**AK (Adenylate kinase) in Entamoeba histolytica**

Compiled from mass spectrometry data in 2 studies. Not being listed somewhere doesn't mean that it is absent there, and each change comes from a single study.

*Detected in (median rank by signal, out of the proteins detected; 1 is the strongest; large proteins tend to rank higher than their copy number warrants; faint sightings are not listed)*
- cultured cells: #75 of 1800 (1 study)
- 3D intestinal model (Homo sapiens with Entamoeba histolytica): #380 of 1200 (1 study)

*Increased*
- Entamoeba histolytica infection vs uninfected — 3D intestinal tissue model of human colon — quantified only in infected (n=3)